Gallus gallus POFUT2 (Peptide-O-fucosyltransferase)

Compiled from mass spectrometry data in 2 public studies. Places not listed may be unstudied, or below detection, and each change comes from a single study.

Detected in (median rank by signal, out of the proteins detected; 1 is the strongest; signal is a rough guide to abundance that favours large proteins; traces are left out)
- embryonic fibroblasts — #1500 of 2300 (1 study)

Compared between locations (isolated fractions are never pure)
- migrasomes (collagen) vs cell body — Gallus gallus embryo cells — 2.3x higher (n=3)
- migrasomes (trypsin) vs cell body — Gallus gallus embryo cells — 2.2x higher (n=2)